## Cytosolic proteome of cultured mouse hepatic stellate cells without liver fluke exposure (1 to 446 of 3123)

Hepatic stellate cells are vitamin A-storing pericytes of the liver. When activated, they become myofibroblast-like cells that drive fibrosis. They were cultured as one of the host cell types that juveniles of the liver fluke Fasciola hepatica meet during liver invasion. This page covers the cytosolic fraction of unexposed control cultures.

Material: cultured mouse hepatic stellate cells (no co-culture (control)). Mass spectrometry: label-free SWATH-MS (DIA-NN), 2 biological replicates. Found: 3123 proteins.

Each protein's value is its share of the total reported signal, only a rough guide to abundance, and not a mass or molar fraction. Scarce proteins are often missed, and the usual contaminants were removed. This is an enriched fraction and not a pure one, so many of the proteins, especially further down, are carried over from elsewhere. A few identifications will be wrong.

rank	gene	abundance (%)	detected_in	known_location
1	Hsp90ab1	2.3	2/2	cytoplasm and melanosome
2	Nme1	2.3	2/2	cytoplasm and nucleus
3	S100a6	2	2/2	nucleus and cytoplasm
4	Actg1	1.9	2/2	cytoplasm and cytoskeleton
5	Rps27a	1.6	2/2	cytoplasm and nucleus
6	Calr	1.4	2/2	endoplasmic reticulum and cytoplasm
7	Hspa8	1.3	2/2	cytoplasm and melanosome
8	Ppia	1.2	2/2	cytoplasm and secreted
9	Eno1	1.2	2/2	cytoplasm and cell membrane
10	Pkm	1.1	2/2	cytoplasm and nucleus
11	Hsp90b1	0.99	2/2	endoplasmic reticulum and sarcoplasmic reticulum lumen
12	Ncl	0.93	2/2	nucleus and nucleolus
13	Hsp90aa1	0.92	2/2	nucleus and cytoplasm
14	Gapdh	0.92	2/2	cytoplasm and cytosol
15	Lgals1	0.92	2/2	secreted and extracellular space
16	Eef2	0.91	2/2	cytoplasm and nucleus
17	P4hb	0.89	2/2	endoplasmic reticulum and melanosome
18	Pdia3	0.88	2/2	endoplasmic reticulum and melanosome
19	Ahnak	0.86	2/2	
20	Prdx1	0.7	2/2	cytoplasm
21	S100a4	0.7	2/2	secreted and nucleus
22	Rps9	0.65	2/2	cytoplasm and nucleus
23	Eef1a1	0.64	2/2	cytoplasm and nucleus
24	Ldha	0.64	2/2	cytoplasm
25	Pfn1	0.63	2/2	cytoplasm and cytoskeleton
26	Rps18	0.62	2/2	cytoplasm
27	Rps25	0.58	2/2	cytoplasm
28	Uba1	0.57	2/2	cytoplasm and mitochondrion
29	Rpsa	0.56	2/2	cell membrane and cytoplasm
30	Npm1	0.55	2/2	nucleus and nucleolus
31	Ahsa1	0.53	2/2	cytoplasm and cytosol
32	Anxa1	0.5	2/2	nucleus and cytoplasm
33	Rpl27a	0.5	2/2	cytoplasm
34	Anxa2	0.46	2/2	secreted and extracellular space
35	Rps3a	0.46	2/2	cytoplasm and nucleus
36	Tuba4a	0.45	2/2	cytoplasm and cytoskeleton
37	Rps4x	0.44	2/2	cytoplasm and nucleus
38	Anxa5	0.41	2/2	
39	Rpl8	0.41	2/2	cytoplasm
40	Rps13	0.41	2/2	cytoplasm and nucleus
41	Hspa5	0.4	2/2	endoplasmic reticulum and melanosome
42	Tagln2	0.39	2/2	
43	Nmt1	0.39	2/2	cytoplasm and cytosol
44	Rps26	0.38	2/2	cytoplasm and cytosol
45	Pgk1	0.38	2/2	cytoplasm and cytosol
46	H2bc7/H2bc14/H2bc3/…	0.38	2/2	nucleus and chromosome
47	Rpl12	0.38	2/2	cytoplasm
48	Rhoc/Rhoa	0.37	2/2	cell membrane and cleavage furrow
49	Rpl13a	0.37	2/2	cytoplasm
50	transcript=maker-scaffold10x_62_pilon-snap-gene-0.31-mRNA-1	0.36	2/2	
51	Rpl26	0.36	2/2	cytoplasm
52	Rps11	0.35	2/2	cytoplasm and nucleus
53	Rps6	0.35	2/2	cytoplasm and nucleus
54	Psat1	0.35	2/2	
55	Tubb5	0.34	2/2	cytoplasm and cytoskeleton
56	Eef1g	0.34	2/2	
57	Acta1	0.32	2/2	cytoplasm and cytoskeleton
58	Rps3	0.31	2/2	cytoplasm and nucleus
59	Tuba1a/Tuba1c	0.31	2/2	cytoplasm and cytoskeleton
60	Rpl18	0.31	2/2	cytoplasm and cytosol
61	Rps15a	0.3	2/2	cytoplasm and nucleus
62	Tpi1	0.3	2/2	cytoplasm
63	Rpl34	0.3	2/2	cytoplasm and cytosol
64	Rps2	0.3	2/2	cytoplasm and nucleus
65	Serpinh1	0.3	2/2	endoplasmic reticulum
66	Rps28	0.29	2/2	cytoplasm and cytosol
67	Ywhaz	0.29	2/2	cytoplasm and melanosome
68	Mif	0.29	2/2	secreted and cytoplasm
69	Rps16	0.29	2/2	cytoplasm and nucleus
70	Eif4a2/Eif4a1	0.29	2/2	
71	Msn	0.29	2/2	cell membrane and cytoplasm
72	Arhgdia	0.28	2/2	cytoplasm
73	Rpl13	0.28	2/2	cytoplasm
74	Rpl6	0.27	2/2	cytoplasm and cytosol
75	Rpl10a	0.27	2/2	cytoplasm
76	Rpl7a	0.24	2/2	cytoplasm
77	Pa2g4	0.24	2/2	cytoplasm and nucleus
78	Rpl14	0.24	2/2	cytoplasm
79	Anxa3	0.23	2/2	
80	Rps8	0.23	2/2	cytoplasm and membrane
81	Cfl1	0.23	2/2	nucleus and cytoplasm
82	Rps21	0.23	2/2	cytoplasm and cytosol
83	Vcp	0.23	2/2	cytoplasm and cytosol
84	Rpl31	0.23	2/2	cytoplasm
85	Tkt	0.22	2/2	
86	Rpl15	0.22	2/2	cytoplasm
87	Rps14	0.22	2/2	cytoplasm and nucleus
88	Fau	0.22	2/2	nucleus and cytoplasm
89	Rpl35a	0.22	2/2	cytoplasm
90	Rpl7	0.22	2/2	cytoplasm
91	transcript=maker-scaffold10x_1074_pilon-snap-gene-0.107-mRNA-1	0.21	2/2	
92	Rpl4	0.21	2/2	cytoplasm
93	Pcna	0.21	2/2	nucleus
94	Rpl19	0.21	2/2	cytoplasm
95	Ran	0.21	2/2	nucleus and cytoplasm
96	Calu	0.21	2/2	endoplasmic reticulum and Golgi
97	transcript=maker-scaffold10x_80_pilon-snap-gene-0.182-mRNA-1	0.21	2/2	
98	H4c1	0.21	2/2	nucleus and chromosome
99	Phgdh	0.21	2/2	
100	Gsto1	0.21	2/2	cytoplasm and cytosol
101	Fkbp10	0.2	2/2	endoplasmic reticulum
102	H3-5/H3c1/H3c2/…	0.2	2/2	nucleus and chromosome
103	Rack1	0.2	2/2	cell membrane and cytoplasm
104	Taldo1	0.2	2/2	nucleus and cytoplasm
105	Psma1	0.19	2/2	cytoplasm and nucleus
106	Pgam1	0.19	2/2	
107	Ywhae	0.19	2/2	nucleus and cytoplasm
108	Rpl22	0.19	2/2	cytoplasm
109	Serpinb6	0.18	2/2	cytoplasm
110	Rps20	0.18	2/2	cytoplasm
111	Eif5a	0.18	2/2	cytoplasm and nucleus
112	Kpnb1	0.18	2/2	cytoplasm and nucleus
113	Rpl27	0.18	2/2	cytoplasm and cytosol
114	Fscn1	0.17	2/2	cytoplasm and cytosol
115	Stip1	0.17	2/2	cytoplasm and nucleus
116	Rpl5	0.17	2/2	cytoplasm and nucleus
117	Eif4a1	0.17	2/2	cytoplasm and perinuclear region
118	Wdr1	0.17	2/2	cytoplasm and cytoskeleton
119	C4b	0.17	2/2	secreted and cell surface
120	Mdh1	0.17	2/2	cytoplasm and cytosol
121	Dsp	0.17	2/2	cell junction and desmosome
122	Clic1	0.17	2/2	nucleus and cytoplasm
123	Rpl28	0.17	2/2	cytoplasm
124	Eef1d	0.17	2/2	nucleus
125	Pdia4	0.17	2/2	endoplasmic reticulum and melanosome
126	Hspa1b/Hspa1a	0.16	2/2	cytoplasm and cytoskeleton
127	Hspe1	0.16	2/2	mitochondrion
128	Flnc	0.16	2/2	cytoplasm and membrane
129	Rps19	0.16	2/2	cytoplasm and nucleus
130	Actn1	0.16	2/2	cytoplasm and cytoskeleton
131	Rpl35	0.16	2/2	cytoplasm
132	Rps7	0.16	2/2	cytoplasm and cytoskeleton
133	Prdx2	0.16	2/2	cytoplasm
134	Vat1	0.16	2/2	cytoplasm and mitochondrion
135	Anxa6	0.15	2/2	cytoplasm and melanosome
136	Cltc	0.15	2/2	cytoplasmic vesicle membrane and membrane
137	Ube2n	0.15	2/2	nucleus and cytoplasm
138	Ftl1	0.15	2/2	cytoplasm and cytoplasmic vesicle
139	Fth1	0.15	2/2	cytoplasm and cytoplasmic vesicle
140	Rpl11	0.15	2/2	nucleus and nucleolus
141	Abcb6	0.15	2/2	cell membrane and mitochondrion
142	Rpl29	0.15	2/2	cytoplasm
143	Ahcy	0.15	2/2	cytoplasm and melanosome
144	Eea1	0.15	2/2	cytoplasm and early endosome membrane
145	Rplp2	0.15	2/2	
146	Cct2	0.14	2/2	cytoplasm
147	Psma7	0.14	2/2	cytoplasm and nucleus
148	Nme2	0.14	2/2	cytoplasm and cell projection
149	Flna	0.14	2/2	cytoplasm and cell cortex
150	Rps15	0.14	2/2	cytoplasm
151	Pabpc1	0.14	2/2	cytoplasm and stress granule
152	Ezr	0.14	2/2	apical cell membrane and cell projection
153	Rpl30	0.14	2/2	cytoplasm
154	Rpl23	0.14	2/2	cytoplasm
155	Flnb	0.14	2/2	cytoplasm and cell cortex
156	Psma4	0.13	2/2	cytoplasm and nucleus
157	Vcl	0.13	2/2	cell membrane and cell junction
158	Txn	0.13	2/2	nucleus and cytoplasm
159	Set	0.13	2/2	cytoplasm and cytosol
160	Eef1b	0.13	2/2	
161	Cct4	0.13	2/2	cytoplasm and melanosome
162	Rpl17	0.13	2/2	cytoplasm
163	Rpl3	0.13	2/2	nucleus and nucleolus
164	Rpl10	0.13	2/2	cytoplasm
165	Rac1	0.13	2/2	cell membrane and melanosome
166	Ppib	0.13	2/2	endoplasmic reticulum and melanosome
167	Gpi	0.12	2/2	cytoplasm and secreted
168	Srsf2	0.12	2/2	nucleus and nucleoplasm
169	Hnrnpu	0.12	2/2	nucleus and chromosome
170	Pdia6	0.12	2/2	endoplasmic reticulum and cell membrane
171	Prdx6	0.12	2/2	cytoplasm and lysosome
172	Tmsb4x	0.12	2/2	cytoplasm and cytoskeleton
173	Trap1	0.12	2/2	mitochondrion
174	Ganab	0.12	2/2	endoplasmic reticulum and Golgi
175	Psma2	0.12	2/2	cytoplasm and nucleus
176	Srm	0.12	2/2	
177	Mdh2	0.12	2/2	mitochondrion
178	Rpl24	0.12	2/2	cytoplasm
179	Prdx4	0.12	2/2	cytoplasm and endoplasmic reticulum
180	Mrps21	0.12	1/2	mitochondrion
181	Fasn	0.11	2/2	cytoplasm and melanosome
182	Rplp0	0.11	2/2	nucleus and cytoplasm
183	Rtn4	0.11	2/2	endoplasmic reticulum and cell membrane
184	Eif4b	0.11	2/2	
185	Rps23	0.11	2/2	cytoplasm and cytosol
186	Rpl36	0.11	2/2	cytoplasm and cytosol
187	Jup	0.11	2/2	cell junction and adherens junction
188	Cct6a	0.11	2/2	cytoplasm
189	Psmb6	0.11	2/2	cytoplasm and nucleus
190	Cct5	0.11	2/2	cytoplasm and cytoskeleton
191	Ranbp1	0.11	2/2	
192	Ptges3	0.11	2/2	cytoplasm
193	Hspa4	0.11	2/2	cytoplasm
194	Prdx5	0.11	2/2	mitochondrion and cytoplasm
195	Aars1	0.11	2/2	cytoplasm and nucleus
196	Hnrnpk	0.1	2/2	cytoplasm and nucleus
197	Rpl23a	0.1	2/2	cytoplasm and nucleus
198	Atic	0.1	2/2	cytoplasm and cytosol
199	Ak2	0.1	2/2	mitochondrion
200	Hspd1	0.1	2/2	mitochondrion
201	Ppp2r1a	0.1	2/2	cytoplasm and nucleus
202	Rnh1	0.1	2/2	cytoplasm and nucleus
203	Rps12	0.1	2/2	nucleus and nucleolus
204	Rbbp4/Rbbp7	0.098	2/2	nucleus and chromosome
205	Aldoa	0.097	2/2	cytoplasm and myofibril
206	Hnrnpab	0.096	2/2	nucleus and cytoplasm
207	Rpl21	0.096	2/2	cytoplasm and cytosol
208	Srsf1	0.095	2/2	cytoplasm and nucleus
209	Ahnak2	0.094	2/2	
210	Fkbp1a	0.093	2/2	cytoplasm and cytosol
211	Eif3a	0.089	2/2	cytoplasm and cytoskeleton
212	Hnrnpa2b1	0.089	2/2	nucleus and nucleoplasm
213	Ywhag	0.089	2/2	cytoplasm and cytosol
214	Zyx	0.088	2/2	cytoplasm and cytoskeleton
215	Akr1b1	0.088	2/2	cytoplasm
216	Dars1	0.087	2/2	cytoplasm
217	Rpl18a	0.086	2/2	cytoplasm
218	Got2	0.086	2/2	mitochondrion and cell membrane
219	Acly	0.085	2/2	cytoplasm and cytosol
220	Rps5	0.085	2/2	cytoplasm and nucleus
221	Gdi2	0.084	2/2	cytoplasm and membrane
222	Ywhah	0.084	2/2	cytoplasm
223	Ube2v2	0.083	2/2	
224	Tcp1	0.082	2/2	cytoplasm and cytosol
225	Cnn2	0.082	2/2	
226	Ssb	0.081	2/2	nucleus
227	Gns	0.081	2/2	lysosome
228	Nexn	0.081	2/2	cytoplasm and cytoskeleton
229	Eprs1	0.08	2/2	cytoplasm and cytosol
230	Vps16	0.08	2/2	late endosome membrane and lysosome
231	Myh9	0.079	2/2	cytoplasm and cytoskeleton
232	Cavin2	0.079	2/2	cytoplasm and cytosol
233	Aprt	0.078	2/2	cytoplasm
234	Nutf2	0.078	2/2	cytoplasm and cytosol
235	Igtp	0.078	1/2	endoplasmic reticulum and cytoplasmic vesicle membrane
236	Rps10	0.078	2/2	cytoplasm and nucleus
237	Arf4/Arf1/Arf5	0.077	2/2	Golgi and membrane
238	Ipo7	0.077	2/2	cytoplasm and nucleus
239	Syncrip	0.077	2/2	nucleus and nucleoplasm
240	Serbp1	0.077	2/2	cytoplasm and nucleus
241	Psmc2	0.077	2/2	cytoplasm
242	Srsf3	0.076	2/2	nucleus and cytoplasm
243	Pebp1	0.076	2/2	cytoplasm
244	Txnl1	0.076	2/2	cytoplasm and nucleus
245	Ddx5	0.076	2/2	nucleus and nucleolus
246	Eif6	0.076	2/2	cytoplasm and nucleus
247	Oat	0.075	2/2	mitochondrion
248	Cse1l	0.075	2/2	cytoplasm and nucleus
249	Actn4	0.075	2/2	nucleus and cytoplasm
250	Cct7	0.075	2/2	cytoplasm
251	Nudc	0.075	2/2	cytoplasm and cytoskeleton
252	Got1	0.074	2/2	cytoplasm
253	St13	0.074	2/2	cytoplasm
254	Ctsz	0.072	2/2	lysosome
255	Eif2s3x	0.072	2/2	cytoplasm and cytosol
256	Cct8	0.072	2/2	cytoplasm and cytoskeleton
257	Cct3	0.072	2/2	cytoplasm
258	Acp1	0.072	2/2	cytoplasm
259	Psmd14	0.071	2/2	
260	Prkcsh	0.071	2/2	endoplasmic reticulum
261	Tpm4	0.071	2/2	cytoplasm and cytoskeleton
262	Ugdh	0.071	2/2	
263	Psap	0.07	2/2	secreted and lysosome
264	Rps17	0.07	2/2	cytoplasm and nucleus
265	Eif2s1	0.07	2/2	cytoplasm and stress granule
266	Tagln	0.07	2/2	cytoplasm
267	Ddb1	0.069	2/2	cytoplasm and nucleus
268	Dpysl2	0.069	2/2	cytoplasm and cytosol
269	Snrpb	0.069	2/2	cytoplasm and cytosol
270	G3bp1	0.069	2/2	cytoplasm and cytosol
271	Psmb1	0.069	2/2	cytoplasm and nucleus
272	Gars1	0.069	2/2	cytoplasm and mitochondrion
273	Mcm4	0.069	2/2	nucleus and chromosome
274	Kars1	0.069	2/2	cytoplasm and cytosol
275	Hint1	0.069	2/2	cytoplasm and nucleus
276	Prep	0.068	2/2	cytoplasm
277	Rab35	0.068	2/2	cell membrane and membrane
278	Arpc4	0.068	2/2	cytoplasm and cytoskeleton
279	Sod1	0.068	2/2	cytoplasm and nucleus
280	Prkar1a	0.068	2/2	cell membrane
281	Rbm3	0.067	2/2	nucleus and cytoplasm
282	Hnrnpa3	0.067	2/2	nucleus
283	Asns	0.067	2/2	
284	Atp1a1	0.066	2/2	cell membrane and basolateral cell membrane
285	Rad23b	0.066	2/2	nucleus and cytoplasm
286	Rars1	0.065	2/2	cytoplasm and cytosol
287	Rpl38	0.065	2/2	cytoplasm
288	Nars1	0.065	2/2	cytoplasm
289	Sumo2	0.065	2/2	nucleus and pml body
290	Hsph1	0.064	2/2	cytoplasm and nucleus
291	Ctsd	0.064	2/2	lysosome and melanosome
292	Ddx3x	0.063	2/2	cell membrane and nucleus
293	Ipo5	0.063	2/2	cytoplasm and nucleus
294	Snd1	0.063	2/2	cytoplasm and nucleus
295	Sparc	0.063	2/2	secreted and extracellular space
296	Hmgb1	0.062	2/2	nucleus and cytoplasm
297	Eif3e	0.062	2/2	cytoplasm and nucleus
298	Vps35	0.062	2/2	cytoplasm and membrane
299	Ppid	0.062	2/2	cytoplasm and nucleus
300	Ywhab	0.062	2/2	cytoplasm and melanosome
301	Hdgf	0.061	2/2	nucleus and cytoplasm
302	Hnrnpf	0.061	2/2	nucleus and nucleoplasm
303	Tln1	0.06	2/2	cell projection and ruffle membrane
304	Txndc5	0.06	2/2	endoplasmic reticulum
305	Rplp1	0.06	2/2	
306	Capn2	0.06	2/2	cytoplasm and cell membrane
307	Esd	0.059	2/2	cytoplasm and cytoplasmic vesicle
308	Dscaml1	0.059	1/2	cell membrane and synapse
309	Tubb6	0.059	2/2	cytoplasm and cytoskeleton
310	Ctsb	0.059	2/2	lysosome and melanosome
311	Cavin1	0.058	2/2	membrane and caveola
312	Ldhb	0.058	2/2	cytoplasm and mitochondrion
313	Gaa	0.058	2/2	lysosome
314	Psmb5	0.058	2/2	cytoplasm and nucleus
315	Atp2a2	0.058	2/2	endoplasmic reticulum and sarcoplasmic reticulum membrane
316	Psmc1	0.058	2/2	cytoplasm and nucleus
317	Psmd11	0.058	2/2	
318	Kpna2	0.057	2/2	cytoplasm and nucleus
319	Psma6	0.057	2/2	cytoplasm and nucleus
320	Tpm1	0.057	2/2	cytoplasm and cytoskeleton
321	Rps27/Rps27l	0.057	2/2	cytoplasm and nucleus
322	Impdh2	0.057	2/2	cytoplasm and nucleus
323	Clta	0.057	2/2	cytoplasmic vesicle membrane and membrane
324	Eif3g	0.056	2/2	cytoplasm and nucleus
325	Tbca	0.056	2/2	cytoplasm and cytoskeleton
326	Mcm2	0.056	2/2	nucleus and chromosome
327	Itgb1	0.056	2/2	cell membrane and cell projection
328	Psme3	0.056	2/2	nucleus and cytoplasm
329	Fkbp9	0.056	2/2	endoplasmic reticulum
330	Stmn1	0.056	2/2	cytoplasm and cytoskeleton
331	Lap3	0.056	2/2	cytoplasm
332	Fn1	0.056	2/2	secreted and extracellular space
333	Psma3	0.056	2/2	cytoplasm and nucleus
334	Ola1	0.056	2/2	cytoplasm and nucleus
335	Cand1	0.055	2/2	cytoplasm and nucleus
336	Npc2	0.055	2/2	secreted and endoplasmic reticulum
337	Gsn	0.055	2/2	cytoplasm and cytoskeleton
338	Nedd4	0.055	2/2	cytoplasm and nucleus
339	Col1a1	0.055	2/2	secreted and extracellular space
340	Vim	0.054	2/2	cytoplasm and cytoskeleton
341	Pafah1b1	0.054	2/2	cytoplasm and cytoskeleton
342	Psmb2	0.054	2/2	cytoplasm and nucleus
343	Psmd13	0.054	2/2	
344	Rps27l	0.054	2/2	
345	Psma5	0.054	2/2	cytoplasm and nucleus
346	S100a10	0.054	2/2	
347	Park7	0.054	2/2	cell membrane and cytoplasm
348	Cstb	0.054	2/2	cytoplasm
349	Eno3	0.054	2/2	cytoplasm
350	Eif3d	0.054	2/2	cytoplasm
351	Psmb7	0.054	2/2	cytoplasm and nucleus
352	Lasp1	0.053	2/2	cytoplasm and cell cortex
353	Rps29	0.053	2/2	cytoplasm and cytosol
354	Nherf1	0.053	2/2	cytoplasm and apical cell membrane
355	Psmd3	0.053	2/2	
356	Psmd8	0.053	2/2	
357	Nap1l1	0.053	2/2	nucleus and cytoplasm
358	Cbx3	0.052	2/2	nucleus
359	Txndc12	0.052	2/2	endoplasmic reticulum
360	Snx3	0.052	2/2	early endosome and cytoplasmic vesicle
361	Mars1	0.052	2/2	cytoplasm and cytosol
362	Arpc5	0.052	2/2	cytoplasm and cytoskeleton
363	Vps26a	0.052	2/2	cytoplasm and endosome membrane
364	Cndp2	0.052	2/2	cytoplasm
365	Hnrnpa1	0.052	2/2	nucleus and cytoplasm
366	Hyou1	0.052	2/2	endoplasmic reticulum
367	Mthfd1	0.052	2/2	cytoplasm
368	Ddx3y/Ddx3x	0.052	2/2	cytoplasm and nucleus
369	Mcm3	0.052	2/2	nucleus and chromosome
370	Prpf4	0.051	2/2	nucleus
371	Dstn	0.051	2/2	
372	Ppa1	0.051	2/2	cytoplasm
373	Caprin1	0.051	2/2	cytoplasm and cytoplasmic ribonucleoprotein granule
374	Nucks1	0.051	2/2	nucleus and chromosome
375	Snrpd3	0.051	2/2	cytoplasm and cytosol
376	Nasp	0.05	2/2	cytoplasm and nucleus
377	Uap1l1	0.049	2/2	
378	Pklr	0.049	1/2	
379	Nsfl1c	0.049	2/2	nucleus and Golgi
380	Psmd12	0.048	2/2	
381	Snrnp70	0.048	2/2	nucleus and nucleoplasm
382	Iars1	0.048	2/2	cytoplasm and cytosol
383	Hnrnpc	0.048	2/2	nucleus
384	Psme1	0.048	2/2	
385	Elob	0.048	2/2	nucleus
386	Rpl32	0.047	2/2	cytoplasm
387	Psmc5	0.047	2/2	cytoplasm and nucleus
388	Mcm5	0.047	2/2	nucleus and chromosome
389	Psmc4	0.047	2/2	cytoplasm and nucleus
390	Fus	0.047	2/2	nucleus
391	Shmt2	0.047	2/2	mitochondrion and cytoplasm
392	Ddx39a/Ddx39b	0.047	2/2	nucleus and cytoplasm
393	Eif3c	0.046	2/2	cytoplasm
394	Psmc3	0.046	2/2	cytoplasm and nucleus
395	Naca	0.046	2/2	cytoplasm and nucleus
396	Copa	0.046	2/2	cytoplasm and Golgi
397	Plaa	0.046	2/2	nucleus and cytoplasm
398	Spr	0.045	2/2	cytoplasm
399	Eif2s2	0.045	2/2	cytoplasm and cytosol
400	Tars1	0.045	2/2	cytoplasm
401	transcript=maker-scaffold10x_1459_pilon-snap-gene-0.36-mRNA-1	0.045	2/2	
402	Cbx1	0.044	2/2	nucleus
403	Mtap	0.044	2/2	cytoplasm and nucleus
404	Cdc42	0.044	2/2	cell membrane and midbody
405	Pdlim1	0.044	2/2	cytoplasm and cytoskeleton
406	Sumf2	0.043	1/2	endoplasmic reticulum
407	Snrpd2	0.043	2/2	cytoplasm and cytosol
408	Alyref	0.043	2/2	nucleus and cytoplasm
409	Ptma	0.043	2/2	nucleus
410	Vars1	0.043	2/2	
411	Mcm7	0.043	2/2	nucleus and chromosome
412	Mydgf	0.043	2/2	secreted and endoplasmic reticulum
413	Capza2	0.043	2/2	
414	Gstp1	0.043	2/2	cytoplasm and mitochondrion
415	Eif3b	0.042	2/2	cytoplasm and stress granule
416	Paics	0.042	2/2	
417	Sub1	0.042	2/2	nucleus
418	Dhfr	0.042	2/2	mitochondrion and cytoplasm
419	Myg1	0.042	2/2	nucleus and nucleoplasm
420	Lars1	0.041	2/2	cytoplasm
421	Fkbp4	0.041	2/2	cytoplasm and cytosol
422	Hars1	0.041	2/2	cytoplasm
423	Nqo1	0.041	2/2	cytoplasm and cytosol
424	Rpl9	0.041	2/2	cytoplasm
425	Anxa4	0.041	2/2	zymogen granule membrane
426	Hnrnpd	0.041	2/2	nucleus and cytoplasm
427	Prdx3	0.04	2/2	mitochondrion and cytoplasm
428	Tpt1	0.04	2/2	cytoplasm
429	Pgd	0.04	2/2	cytoplasm
430	Rtcb	0.04	2/2	nucleus and cytoplasm
431	Npepps	0.04	2/2	cytoplasm and cytosol
432	Dnaja2	0.04	2/2	membrane
433	Ywhaq	0.04	2/2	cytoplasm
434	Akr1e2	0.04	1/2	cytoplasm
435	Hspa9	0.039	2/2	mitochondrion and nucleus
436	Txnrd1	0.039	2/2	cytoplasm
437	Arf1	0.039	2/2	Golgi and synapse
438	Ctnna1	0.039	2/2	cytoplasm and cytoskeleton
439	Cap1	0.039	2/2	cell membrane
440	Pcbp1	0.039	2/2	nucleus and cytoplasm
441	Vps29	0.039	2/2	cytoplasm and membrane
442	Trim28	0.039	2/2	nucleus
443	Fabp5	0.039	2/2	cytoplasm and nucleus
444	Cttn	0.039	2/2	cytoplasm and cytoskeleton
445	Dpysl3	0.039	2/2	cytoplasm and cell projection
446	Snx12	0.039	2/2	membrane

Chaperones (Hsp90ab1, Hspa8), glycolytic enzymes and ribosomal proteins are abundant, as expected for a cytosolic extract. S100a4, S100a6, galectin-1 and annexins rank high, which fits the activated, fibroblast-like state that stellate cells adopt in culture. ER lumenal chaperones such as calreticulin and Pdia3 are also prominent, so the fraction is not purely cytosolic.